Chlamydomonas reinhardtii CHLRE_01g004900v5 (DJ-1/PfpI domain-containing protein)

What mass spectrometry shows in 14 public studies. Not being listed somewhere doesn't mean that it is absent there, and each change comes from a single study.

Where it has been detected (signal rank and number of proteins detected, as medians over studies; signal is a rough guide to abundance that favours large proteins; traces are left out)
• cultured cells  rank 770 of 2800 (13 studies, middle half 640 to 980)

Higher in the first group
• Chlamydomonas reinhardtii cells grown photoautotrophically in TP medium (strains CC-124, CC-125 and CC-4375 IFT46::YFP); high light for 24 h vs normal light: 1.9x (n=12)
• Chlamydomonas reinhardtii CC-4349 cells grown photoautotrophically; very low CO2 (24 h) vs high CO2, in wild type: 3.4x (n=6)